# Proteome of the Saccharomyces cerevisiae laboratory strain CEN.PK113-7D grown anaerobically in chemostats at 30 °C (1 to 448 of 896)

The reference laboratory yeast CEN.PK113-7D was cultivated in anaerobic chemostats at a fixed specific growth rate of 0.03 per hour and 30 °C, its optimal growth temperature. Whole-cell proteins were quantified by SWATH mass spectrometry. Under anaerobiosis the cells ferment sugar to ethanol and do not respire.

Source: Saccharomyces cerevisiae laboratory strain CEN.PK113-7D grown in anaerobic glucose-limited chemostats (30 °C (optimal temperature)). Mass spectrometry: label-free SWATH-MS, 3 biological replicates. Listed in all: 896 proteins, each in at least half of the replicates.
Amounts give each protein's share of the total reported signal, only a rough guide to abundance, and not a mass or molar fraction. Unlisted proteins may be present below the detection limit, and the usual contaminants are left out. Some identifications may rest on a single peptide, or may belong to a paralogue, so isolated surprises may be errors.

{"gene_name": "TPI1", "share (%)": 5.9}
{"gene_name": "HXK1", "share (%)": 3.8}
{"gene_name": "ADH1", "share (%)": 2.9}
{"gene_name": "PGK1", "share (%)": 2.8}
{"gene_name": "AHP1", "share (%)": 2.2}
{"gene_name": "ENO2", "share (%)": 2.2}
{"gene_name": "COF1", "share (%)": 2.1}
{"gene_name": "BMH1", "share (%)": 1.9}
{"gene_name": "MET17", "share (%)": 1.9}
{"gene_name": "MET6", "share (%)": 1.8}
{"gene_name": "ATP2", "share (%)": 1.7}
{"gene_name": "HSP60", "share (%)": 1.6}
{"gene_name": "PGI1", "share (%)": 1.3}
{"gene_name": "OYE2", "share (%)": 1.3}
{"gene_name": "ATP1", "share (%)": 1.3}
{"gene_name": "ASC1", "share (%)": 1.2}
{"gene_name": "ADE1", "share (%)": 1.2}
{"gene_name": "GPM1", "share (%)": 1.2}
{"gene_name": "ILV5", "share (%)": 1.1}
{"gene_name": "FBA1", "share (%)": 1.1}
{"gene_name": "RNR2", "share (%)": 1.1}
{"gene_name": "ENO1", "share (%)": 1.1}
{"gene_name": "YPL225W", "share (%)": 0.92}
{"gene_name": "YNR034W-A", "share (%)": 0.8}
{"gene_name": "POR1", "share (%)": 0.79}
{"gene_name": "PDC1", "share (%)": 0.77}
{"gene_name": "THR4", "share (%)": 0.77}
{"gene_name": "RNR4", "share (%)": 0.74}
{"gene_name": "TDH1", "share (%)": 0.72}
{"gene_name": "MAL12", "share (%)": 0.71}
{"gene_name": "ALD4", "share (%)": 0.68}
{"gene_name": "HRI1", "share (%)": 0.64}
{"gene_name": "IMA1", "share (%)": 0.62}
{"gene_name": "CDC19", "share (%)": 0.62}
{"gene_name": "HOM6", "share (%)": 0.61}
{"gene_name": "RPS31", "share (%)": 0.59}
{"gene_name": "WTM1", "share (%)": 0.58}
{"gene_name": "PFY1", "share (%)": 0.58}
{"gene_name": "ARF1", "share (%)": 0.54}
{"gene_name": "HSP104", "share (%)": 0.54}
{"gene_name": "FRD1", "share (%)": 0.51}
{"gene_name": "IPP1", "share (%)": 0.51}
{"gene_name": "HPT1", "share (%)": 0.49}
{"gene_name": "NPT1", "share (%)": 0.47}
{"gene_name": "PGM2", "share (%)": 0.46}
{"gene_name": "SAH1", "share (%)": 0.45}
{"gene_name": "YNK1", "share (%)": 0.44}
{"gene_name": "ADH6", "share (%)": 0.41}
{"gene_name": "HSC82", "share (%)": 0.4}
{"gene_name": "TSA1", "share (%)": 0.39}
{"gene_name": "TDH3", "share (%)": 0.39}
{"gene_name": "EFT1", "share (%)": 0.38}
{"gene_name": "YLR179C", "share (%)": 0.38}
{"gene_name": "LYS12", "share (%)": 0.38}
{"gene_name": "PST2", "share (%)": 0.38}
{"gene_name": "GLK1", "share (%)": 0.36}
{"gene_name": "ACT1", "share (%)": 0.35}
{"gene_name": "BMH2", "share (%)": 0.34}
{"gene_name": "CIT1", "share (%)": 0.34}
{"gene_name": "TEF1", "share (%)": 0.33}
{"gene_name": "GPP1", "share (%)": 0.33}
{"gene_name": "SAR1", "share (%)": 0.33}
{"gene_name": "ZPR1", "share (%)": 0.33}
{"gene_name": "RPS7A", "share (%)": 0.33}
{"gene_name": "SSA1", "share (%)": 0.32}
{"gene_name": "YDL124W", "share (%)": 0.32}
{"gene_name": "FPR1", "share (%)": 0.31}
{"gene_name": "TIF1", "share (%)": 0.31}
{"gene_name": "HSP82", "share (%)": 0.3}
{"gene_name": "PNC1", "share (%)": 0.29}
{"gene_name": "SSC1", "share (%)": 0.29}
{"gene_name": "FPR2", "share (%)": 0.28}
{"gene_name": "LYS9", "share (%)": 0.27}
{"gene_name": "ADO1", "share (%)": 0.27}
{"gene_name": "PMA1", "share (%)": 0.26}
{"gene_name": "URA5", "share (%)": 0.25}
{"gene_name": "ALD6", "share (%)": 0.25}
{"gene_name": "BNA1", "share (%)": 0.25}
{"gene_name": "LAP2", "share (%)": 0.24}
{"gene_name": "ARF2", "share (%)": 0.24}
{"gene_name": "BGL2", "share (%)": 0.24}
{"gene_name": "YHB1", "share (%)": 0.24}
{"gene_name": "FAS1", "share (%)": 0.24}
{"gene_name": "RPS3", "share (%)": 0.23}
{"gene_name": "LEU2", "share (%)": 0.23}
{"gene_name": "ERG6", "share (%)": 0.23}
{"gene_name": "CYS3", "share (%)": 0.22}
{"gene_name": "SCW4", "share (%)": 0.22}
{"gene_name": "APE1", "share (%)": 0.22}
{"gene_name": "URA2", "share (%)": 0.21}
{"gene_name": "SHM2", "share (%)": 0.21}
{"gene_name": "DOG2", "share (%)": 0.21}
{"gene_name": "ARO8", "share (%)": 0.21}
{"gene_name": "PSA1", "share (%)": 0.2}
{"gene_name": "ARA1", "share (%)": 0.2}
{"gene_name": "RPS5", "share (%)": 0.2}
{"gene_name": "GND1", "share (%)": 0.2}
{"gene_name": "YKT6", "share (%)": 0.2}
{"gene_name": "ADE3", "share (%)": 0.19}
{"gene_name": "HXT6", "share (%)": 0.19}
{"gene_name": "PYP1", "share (%)": 0.19}
{"gene_name": "GLO1", "share (%)": 0.19}
{"gene_name": "SEC14", "share (%)": 0.19}
{"gene_name": "SEC13", "share (%)": 0.18}
{"gene_name": "TMA19", "share (%)": 0.18}
{"gene_name": "RPS12", "share (%)": 0.18}
{"gene_name": "GDH1", "share (%)": 0.18}
{"gene_name": "GCV3", "share (%)": 0.18}
{"gene_name": "GRS1", "share (%)": 0.17}
{"gene_name": "LIA1", "share (%)": 0.17}
{"gene_name": "RDI1", "share (%)": 0.17}
{"gene_name": "HXK2", "share (%)": 0.16}
{"gene_name": "PRX1", "share (%)": 0.16}
{"gene_name": "SAM2", "share (%)": 0.16}
{"gene_name": "ILV3", "share (%)": 0.16}
{"gene_name": "HSP78", "share (%)": 0.16}
{"gene_name": "HNT1", "share (%)": 0.16}
{"gene_name": "TKL1", "share (%)": 0.16}
{"gene_name": "ADH5", "share (%)": 0.16}
{"gene_name": "SUC4", "share (%)": 0.15}
{"gene_name": "MIR1", "share (%)": 0.15}
{"gene_name": "SOL3", "share (%)": 0.15}
{"gene_name": "RPL5", "share (%)": 0.15}
{"gene_name": "EXG1", "share (%)": 0.15}
{"gene_name": "HSP31", "share (%)": 0.15}
{"gene_name": "MET22", "share (%)": 0.15}
{"gene_name": "YEF3", "share (%)": 0.15}
{"gene_name": "ACO1", "share (%)": 0.14}
{"gene_name": "VAS1", "share (%)": 0.14}
{"gene_name": "PYC1", "share (%)": 0.14}
{"gene_name": "ARG1", "share (%)": 0.14}
{"gene_name": "PEP4", "share (%)": 0.14}
{"gene_name": "ACC1", "share (%)": 0.14}
{"gene_name": "CPR1", "share (%)": 0.14}
{"gene_name": "YDR341C", "share (%)": 0.14}
{"gene_name": "RIB4", "share (%)": 0.13}
{"gene_name": "QCR2", "share (%)": 0.13}
{"gene_name": "RPS4B", "share (%)": 0.13}
{"gene_name": "SDH1", "share (%)": 0.13}
{"gene_name": "RGI1", "share (%)": 0.13}
{"gene_name": "ADE13", "share (%)": 0.13}
{"gene_name": "YPT1", "share (%)": 0.13}
{"gene_name": "ARG3", "share (%)": 0.13}
{"gene_name": "ZWF1", "share (%)": 0.13}
{"gene_name": "GPP2", "share (%)": 0.13}
{"gene_name": "RIP1", "share (%)": 0.13}
{"gene_name": "HIS4", "share (%)": 0.13}
{"gene_name": "ADE17", "share (%)": 0.13}
{"gene_name": "PFK1", "share (%)": 0.12}
{"gene_name": "TAL1", "share (%)": 0.12}
{"gene_name": "DLD3", "share (%)": 0.12}
{"gene_name": "SEC53", "share (%)": 0.12}
{"gene_name": "RPL3", "share (%)": 0.12}
{"gene_name": "FAS2", "share (%)": 0.12}
{"gene_name": "ADH3", "share (%)": 0.12}
{"gene_name": "HSP10", "share (%)": 0.12}
{"gene_name": "CDC48", "share (%)": 0.12}
{"gene_name": "YCP4", "share (%)": 0.12}
{"gene_name": "RPP0", "share (%)": 0.11}
{"gene_name": "PAA1", "share (%)": 0.11}
{"gene_name": "RPL17A", "share (%)": 0.11}
{"gene_name": "GUK1", "share (%)": 0.11}
{"gene_name": "SSE1", "share (%)": 0.11}
{"gene_name": "URA6", "share (%)": 0.11}
{"gene_name": "GUS1", "share (%)": 0.11}
{"gene_name": "SSZ1", "share (%)": 0.11}
{"gene_name": "DCS1", "share (%)": 0.11}
{"gene_name": "RPL14B", "share (%)": 0.11}
{"gene_name": "DPS1", "share (%)": 0.11}
{"gene_name": "IDH2", "share (%)": 0.11}
{"gene_name": "BNA5", "share (%)": 0.1}
{"gene_name": "ERG1", "share (%)": 0.1}
{"gene_name": "RIB3", "share (%)": 0.1}
{"gene_name": "LSC1", "share (%)": 0.1}
{"gene_name": "MDH1", "share (%)": 0.1}
{"gene_name": "NPC2", "share (%)": 0.099}
{"gene_name": "SOD2", "share (%)": 0.099}
{"gene_name": "NOP56", "share (%)": 0.099}
{"gene_name": "SSA2", "share (%)": 0.098}
{"gene_name": "HEM13", "share (%)": 0.098}
{"gene_name": "TRR1", "share (%)": 0.098}
{"gene_name": "GDB1", "share (%)": 0.097}
{"gene_name": "PAB1", "share (%)": 0.095}
{"gene_name": "ADE57", "share (%)": 0.095}
{"gene_name": "CYS4", "share (%)": 0.095}
{"gene_name": "KGD1", "share (%)": 0.095}
{"gene_name": "RPS8B", "share (%)": 0.094}
{"gene_name": "PET9", "share (%)": 0.094}
{"gene_name": "VMA2", "share (%)": 0.094}
{"gene_name": "VPS21", "share (%)": 0.091}
{"gene_name": "CAR2", "share (%)": 0.09}
{"gene_name": "RPL7A", "share (%)": 0.09}
{"gene_name": "ERG20", "share (%)": 0.089}
{"gene_name": "ANB1", "share (%)": 0.087}
{"gene_name": "ARL1", "share (%)": 0.087}
{"gene_name": "VMA1", "share (%)": 0.086}
{"gene_name": "HEM2", "share (%)": 0.086}
{"gene_name": "ECM14", "share (%)": 0.084}
{"gene_name": "THS1", "share (%)": 0.084}
{"gene_name": "RPS22B", "share (%)": 0.083}
{"gene_name": "SER1", "share (%)": 0.083}
{"gene_name": "PIL1", "share (%)": 0.082}
{"gene_name": "RPL12B", "share (%)": 0.082}
{"gene_name": "ATP7", "share (%)": 0.082}
{"gene_name": "OLA1", "share (%)": 0.081}
{"gene_name": "EMI2", "share (%)": 0.08}
{"gene_name": "COR1", "share (%)": 0.08}
{"gene_name": "ADE12", "share (%)": 0.079}
{"gene_name": "ALA1", "share (%)": 0.078}
{"gene_name": "TEF4", "share (%)": 0.078}
{"gene_name": "PMI40", "share (%)": 0.078}
{"gene_name": "AIM29", "share (%)": 0.078}
{"gene_name": "ERG10", "share (%)": 0.077}
{"gene_name": "NAS6", "share (%)": 0.077}
{"gene_name": "TPS1", "share (%)": 0.077}
{"gene_name": "RAS2", "share (%)": 0.077}
{"gene_name": "LPD1", "share (%)": 0.077}
{"gene_name": "YPT7", "share (%)": 0.076}
{"gene_name": "CPR6", "share (%)": 0.075}
{"gene_name": "ARG4", "share (%)": 0.074}
{"gene_name": "RPL10", "share (%)": 0.074}
{"gene_name": "YMR027W", "share (%)": 0.073}
{"gene_name": "YMR099C", "share (%)": 0.072}
{"gene_name": "SAM1", "share (%)": 0.072}
{"gene_name": "CDC60", "share (%)": 0.071}
{"gene_name": "RPS6B", "share (%)": 0.071}
{"gene_name": "DCS2", "share (%)": 0.071}
{"gene_name": "PFK2", "share (%)": 0.071}
{"gene_name": "SFM1", "share (%)": 0.071}
{"gene_name": "SES1", "share (%)": 0.07}
{"gene_name": "GPH1", "share (%)": 0.069}
{"gene_name": "ADK1", "share (%)": 0.069}
{"gene_name": "RPL2B", "share (%)": 0.069}
{"gene_name": "EFB1", "share (%)": 0.069}
{"gene_name": "APT1", "share (%)": 0.069}
{"gene_name": "MET14", "share (%)": 0.068}
{"gene_name": "PDB1", "share (%)": 0.068}
{"gene_name": "ILV6", "share (%)": 0.067}
{"gene_name": "HOM2", "share (%)": 0.067}
{"gene_name": "DUG1", "share (%)": 0.067}
{"gene_name": "GFA1", "share (%)": 0.066}
{"gene_name": "RPL16B", "share (%)": 0.066}
{"gene_name": "PRB1", "share (%)": 0.066}
{"gene_name": "FUR1", "share (%)": 0.065}
{"gene_name": "TDH2", "share (%)": 0.063}
{"gene_name": "RPL13B", "share (%)": 0.063}
{"gene_name": "RPL18B", "share (%)": 0.063}
{"gene_name": "SEC4", "share (%)": 0.063}
{"gene_name": "URA4", "share (%)": 0.062}
{"gene_name": "GPM2", "share (%)": 0.062}
{"gene_name": "YPL067C", "share (%)": 0.062}
{"gene_name": "RPL25", "share (%)": 0.062}
{"gene_name": "PRE5", "share (%)": 0.062}
{"gene_name": "ARG5,6", "share (%)": 0.062}
{"gene_name": "AIP1", "share (%)": 0.061}
{"gene_name": "ADE6", "share (%)": 0.061}
{"gene_name": "CPR3", "share (%)": 0.061}
{"gene_name": "MXR1", "share (%)": 0.06}
{"gene_name": "ILS1", "share (%)": 0.06}
{"gene_name": "ALD5", "share (%)": 0.06}
{"gene_name": "NOP58", "share (%)": 0.059}
{"gene_name": "DPM1", "share (%)": 0.059}
{"gene_name": "KAR2", "share (%)": 0.058}
{"gene_name": "DAK1", "share (%)": 0.058}
{"gene_name": "GLC7", "share (%)": 0.058}
{"gene_name": "PDI1", "share (%)": 0.058}
{"gene_name": "RPL30", "share (%)": 0.057}
{"gene_name": "SEC27", "share (%)": 0.056}
{"gene_name": "YDL086W", "share (%)": 0.055}
{"gene_name": "CCS1", "share (%)": 0.054}
{"gene_name": "BNA3", "share (%)": 0.053}
{"gene_name": "BAT1", "share (%)": 0.052}
{"gene_name": "ERG11", "share (%)": 0.052}
{"gene_name": "GLC3", "share (%)": 0.051}
{"gene_name": "ARO4", "share (%)": 0.051}
{"gene_name": "EGD2", "share (%)": 0.051}
{"gene_name": "LEU4", "share (%)": 0.05}
{"gene_name": "TUB1", "share (%)": 0.05}
{"gene_name": "STI1", "share (%)": 0.05}
{"gene_name": "RPL27A", "share (%)": 0.049}
{"gene_name": "IDP1", "share (%)": 0.049}
{"gene_name": "TY1B-NL2", "share (%)": 0.049}
{"gene_name": "TUB2", "share (%)": 0.049}
{"gene_name": "POL30", "share (%)": 0.049}
{"gene_name": "MAE1", "share (%)": 0.049}
{"gene_name": "VMA5", "share (%)": 0.049}
{"gene_name": "MET10", "share (%)": 0.049}
{"gene_name": "RPS18B", "share (%)": 0.048}
{"gene_name": "PDA1", "share (%)": 0.047}
{"gene_name": "SER2", "share (%)": 0.047}
{"gene_name": "IMD3", "share (%)": 0.047}
{"gene_name": "STO1", "share (%)": 0.047}
{"gene_name": "YML079W", "share (%)": 0.047}
{"gene_name": "MET3", "share (%)": 0.046}
{"gene_name": "RPL9A", "share (%)": 0.046}
{"gene_name": "SSB2", "share (%)": 0.045}
{"gene_name": "DOA1", "share (%)": 0.045}
{"gene_name": "RHO1", "share (%)": 0.045}
{"gene_name": "FRS1", "share (%)": 0.044}
{"gene_name": "ACO2", "share (%)": 0.044}
{"gene_name": "SCP160", "share (%)": 0.044}
{"gene_name": "RPL21A", "share (%)": 0.044}
{"gene_name": "GDI1", "share (%)": 0.044}
{"gene_name": "TIF6", "share (%)": 0.044}
{"gene_name": "NCP1", "share (%)": 0.044}
{"gene_name": "FSH1", "share (%)": 0.044}
{"gene_name": "LAT1", "share (%)": 0.044}
{"gene_name": "TUP1", "share (%)": 0.043}
{"gene_name": "HYR1", "share (%)": 0.043}
{"gene_name": "TRP5", "share (%)": 0.042}
{"gene_name": "RPL22A", "share (%)": 0.042}
{"gene_name": "gag-pol", "share (%)": 0.042}
{"gene_name": "RPS16B", "share (%)": 0.042}
{"gene_name": "PRE6", "share (%)": 0.042}
{"gene_name": "MTD1", "share (%)": 0.041}
{"gene_name": "ADE4", "share (%)": 0.041}
{"gene_name": "ERG13", "share (%)": 0.041}
{"gene_name": "MHT1", "share (%)": 0.041}
{"gene_name": "YDJ1", "share (%)": 0.04}
{"gene_name": "SOD1", "share (%)": 0.04}
{"gene_name": "LYS4", "share (%)": 0.04}
{"gene_name": "ZUO1", "share (%)": 0.04}
{"gene_name": "SPE3", "share (%)": 0.04}
{"gene_name": "YPD1", "share (%)": 0.04}
{"gene_name": "ACH1", "share (%)": 0.04}
{"gene_name": "UTR4", "share (%)": 0.04}
{"gene_name": "HMF1", "share (%)": 0.04}
{"gene_name": "ATP4", "share (%)": 0.04}
{"gene_name": "SRV2", "share (%)": 0.04}
{"gene_name": "UBA1", "share (%)": 0.039}
{"gene_name": "PUP3", "share (%)": 0.039}
{"gene_name": "PHB2", "share (%)": 0.039}
{"gene_name": "MRP8", "share (%)": 0.038}
{"gene_name": "CAB4", "share (%)": 0.038}
{"gene_name": "RVB1", "share (%)": 0.038}
{"gene_name": "TRX2", "share (%)": 0.038}
{"gene_name": "RPS17B", "share (%)": 0.038}
{"gene_name": "RPE1", "share (%)": 0.038}
{"gene_name": "RPS13", "share (%)": 0.038}
{"gene_name": "FAA4", "share (%)": 0.037}
{"gene_name": "ALO1", "share (%)": 0.037}
{"gene_name": "UGP1", "share (%)": 0.037}
{"gene_name": "SFA1", "share (%)": 0.036}
{"gene_name": "ILV2", "share (%)": 0.036}
{"gene_name": "RPL28", "share (%)": 0.036}
{"gene_name": "GLO2", "share (%)": 0.036}
{"gene_name": "RPS7B", "share (%)": 0.036}
{"gene_name": "YJL068C", "share (%)": 0.036}
{"gene_name": "SGT2", "share (%)": 0.036}
{"gene_name": "GLN4", "share (%)": 0.035}
{"gene_name": "ERG25", "share (%)": 0.035}
{"gene_name": "YDR391C", "share (%)": 0.035}
{"gene_name": "RPL20B", "share (%)": 0.035}
{"gene_name": "PRE2", "share (%)": 0.034}
{"gene_name": "RTC3", "share (%)": 0.034}
{"gene_name": "HIS1", "share (%)": 0.033}
{"gene_name": "MET5", "share (%)": 0.033}
{"gene_name": "PRO2", "share (%)": 0.033}
{"gene_name": "HSP26", "share (%)": 0.033}
{"gene_name": "TOM70", "share (%)": 0.033}
{"gene_name": "IDI1", "share (%)": 0.033}
{"gene_name": "YUH1", "share (%)": 0.033}
{"gene_name": "YPT32", "share (%)": 0.032}
{"gene_name": "AHA1", "share (%)": 0.032}
{"gene_name": "GRE3", "share (%)": 0.032}
{"gene_name": "RHO3", "share (%)": 0.031}
{"gene_name": "ECM33", "share (%)": 0.031}
{"gene_name": "PRD1", "share (%)": 0.031}
{"gene_name": "YPR1", "share (%)": 0.031}
{"gene_name": "LSP1", "share (%)": 0.031}
{"gene_name": "TUF1", "share (%)": 0.03}
{"gene_name": "HOM3", "share (%)": 0.03}
{"gene_name": "IDH1", "share (%)": 0.03}
{"gene_name": "MPM1", "share (%)": 0.03}
{"gene_name": "ILV1", "share (%)": 0.029}
{"gene_name": "NTF2", "share (%)": 0.029}
{"gene_name": "MLC1", "share (%)": 0.029}
{"gene_name": "COX6", "share (%)": 0.029}
{"gene_name": "PRE10", "share (%)": 0.029}
{"gene_name": "VMA13", "share (%)": 0.029}
{"gene_name": "CCT6", "share (%)": 0.028}
{"gene_name": "ATP3", "share (%)": 0.028}
{"gene_name": "RPL16A", "share (%)": 0.028}
{"gene_name": "CBF5", "share (%)": 0.028}
{"gene_name": "VPS1", "share (%)": 0.028}
{"gene_name": "RPS2", "share (%)": 0.028}
{"gene_name": "LAP3", "share (%)": 0.027}
{"gene_name": "CMK1", "share (%)": 0.027}
{"gene_name": "ATP5", "share (%)": 0.027}
{"gene_name": "ARG7", "share (%)": 0.027}
{"gene_name": "RPN10", "share (%)": 0.027}
{"gene_name": "RPS20", "share (%)": 0.027}
{"gene_name": "DYS1", "share (%)": 0.027}
{"gene_name": "SNU13", "share (%)": 0.027}
{"gene_name": "YAR1", "share (%)": 0.027}
{"gene_name": "MAM33", "share (%)": 0.026}
{"gene_name": "AIM45", "share (%)": 0.026}
{"gene_name": "YER156C", "share (%)": 0.026}
{"gene_name": "PNP1", "share (%)": 0.026}
{"gene_name": "ARG8", "share (%)": 0.026}
{"gene_name": "HIS7", "share (%)": 0.026}
{"gene_name": "THR1", "share (%)": 0.026}
{"gene_name": "SEC23", "share (%)": 0.026}
{"gene_name": "RPL11B", "share (%)": 0.026}
{"gene_name": "PUP2", "share (%)": 0.026}
{"gene_name": "RPT5", "share (%)": 0.026}
{"gene_name": "HIS3", "share (%)": 0.025}
{"gene_name": "YCR090C", "share (%)": 0.025}
{"gene_name": "GLR1", "share (%)": 0.025}
{"gene_name": "APE2", "share (%)": 0.025}
{"gene_name": "TPD3", "share (%)": 0.025}
{"gene_name": "URA3", "share (%)": 0.025}
{"gene_name": "INO1", "share (%)": 0.025}
{"gene_name": "RPS21B", "share (%)": 0.025}
{"gene_name": "ERG2", "share (%)": 0.024}
{"gene_name": "AAT2", "share (%)": 0.024}
{"gene_name": "SAC6", "share (%)": 0.024}
{"gene_name": "REE1", "share (%)": 0.024}
{"gene_name": "RNA1", "share (%)": 0.024}
{"gene_name": "IMD2", "share (%)": 0.024}
{"gene_name": "MDH3", "share (%)": 0.024}
{"gene_name": "BDH1", "share (%)": 0.024}
{"gene_name": "VMA4", "share (%)": 0.024}
{"gene_name": "DSE4", "share (%)": 0.023}
{"gene_name": "MMF1", "share (%)": 0.023}
{"gene_name": "RPB9", "share (%)": 0.023}
{"gene_name": "GTT1", "share (%)": 0.023}
{"gene_name": "KES1", "share (%)": 0.023}
{"gene_name": "GCY1", "share (%)": 0.023}
{"gene_name": "GUT2", "share (%)": 0.023}
{"gene_name": "SUB2", "share (%)": 0.022}
{"gene_name": "HHF1", "share (%)": 0.022}
{"gene_name": "GUA1", "share (%)": 0.022}
{"gene_name": "URM1", "share (%)": 0.022}
{"gene_name": "ADE2", "share (%)": 0.022}
{"gene_name": "SIS1", "share (%)": 0.022}
{"gene_name": "ARO1", "share (%)": 0.022}
{"gene_name": "RPL31B", "share (%)": 0.022}
{"gene_name": "CDC33", "share (%)": 0.021}
{"gene_name": "ABP1", "share (%)": 0.021}
{"gene_name": "RPS11B", "share (%)": 0.021}
{"gene_name": "CHC1", "share (%)": 0.021}
{"gene_name": "DED1", "share (%)": 0.021}
{"gene_name": "YMR226C", "share (%)": 0.02}
{"gene_name": "RPL1B", "share (%)": 0.02}
{"gene_name": "GCD11", "share (%)": 0.02}
{"gene_name": "CPA2", "share (%)": 0.02}
{"gene_name": "RIM1", "share (%)": 0.02}

Glycolytic and fermentative enzymes (TPI1, hexokinase HXK1, ADH1, PGK1, enolase) lead the list, together with methionine-pathway enzymes MET17 and MET6. Maltose-utilisation enzymes MAL12 and IMA1 are relatively abundant, in keeping with the MAL loci carried by this strain.